## IFT70B – Intraflagellar transport protein 70B in Homo sapiens [Q8N4P2]

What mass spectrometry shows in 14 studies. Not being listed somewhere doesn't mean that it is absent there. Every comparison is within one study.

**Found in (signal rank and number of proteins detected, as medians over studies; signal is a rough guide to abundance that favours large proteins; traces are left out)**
nasal epithelium ALI culture [rank 1100 of 4300 (1 study)]
nasal epithelium ALI culture (Homo sapiens with Severe acute respiratory syndrome coronavirus 2) [rank 1200 of 4300 (1 study)]
A549 cells (Homo sapiens with Simian adenovirus Y25 with Severe acute respiratory syndrome coronavirus 2) [rank 4200 of 6400 (1 study)]
A549 cells [rank 4800 of 7200 (2 studies, 4200 to 5400)]
kidney tubular epithelial cells [rank 5700 of 9200 (1 study)]

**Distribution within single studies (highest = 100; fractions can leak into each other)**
MOLT-14 cells 100, MHH-CALL-2 cells 75, PF-382 cells 63, MOLT-4 cells 63, down to TALL-104 cells 19

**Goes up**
human A431 epidermoid carcinoma cells | gefitinib (48 h) vs untreated, both with control siRNA | 1.5-fold (n=3)
human K029A melanoma cells | chronic BRAF-inhibitor resistant vs parental, both DMSO-treated | 2.2-fold (n=3)
airway cells laser-microdissected from human lung tissue sections | fibrotic honeycomb airways vs non-fibrotic control airways | 2.3-fold (n=6)
human ReNcell neural stem cells differentiated into neurons | day 3 vs day 0 of neuronal induction, 2D culture | 1.6-fold (n=2)
human ReNcell neural stem cells differentiated into neurons | day 8 vs day 0 of neuronal induction, 2D culture | 1.8-fold (n=2)
human ReNcell neural stem cells differentiated into neurons | day 18 vs day 0 of neuronal induction, 3D culture | 1.4-fold (n=2)

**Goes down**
laser-microdissected epithelial cells from human fallopian tube lesions and high-grade serous carcinoma | invasive carcinoma vs FOXJ1-negative epithelium | 2.4-fold (n=6)
left ventricular heart tissue of humans | Barth syndrome vs non-failing donors | 3.6-fold (n=13)
lung tissue of non-small cell lung cancer patients | lung tumor vs normal tumor-adjacent tissue | 1.6-fold (n=25)

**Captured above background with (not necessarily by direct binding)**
anti-FLAG pull-downs from human HEK293T cells | FLAG-TTC30B pull-down vs untagged Cas9 control pull-down | quantified only in FLAG-TTC30B (n=6)
anti-FLAG pull-downs from human HEK293T cells, serum starved for 16 h | FLAG-TTC30B pull-down vs untagged control | quantified only in FLAG-TTC30B (n=6)
Strep/FLAG-tag pull-downs from human HEK293T cells | LCA5 pull-down vs RAF1 control pull-down, in Cas9 control cells | quantified only in control LCA5 (n=4)
Strep/FLAG-tag pull-downs from human HEK293T cells | IFT88 pull-down vs RAF1 control pull-down, in Cas9 control cells | quantified only in control IFT88 (n=4)
Strep-Tactin pull-downs from human HEK293T cells transiently transfected with Strep/FLAG-tagged bait | TTC30A wild type pull-down vs RAF1 control pull-down | 410-fold (n=6)
Strep-Tactin pull-downs from human HEK293T cells transiently transfected with Strep/FLAG-tagged bait | TTC30B wild type pull-down vs RAF1 control pull-down | 420-fold (n=6)
Strep-Tactin pull-downs from human HEK293T cells | TTC30B wild type pull-down vs control-transfected cells | quantified only in TTC30B wt (n=6)

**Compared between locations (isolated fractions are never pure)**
laser-microdissected epithelial cells from human fallopian tube lesions and high-grade serous carcinoma | FOXJ1-positive vs FOXJ1-negative epithelium | 2.3-fold higher (n=25)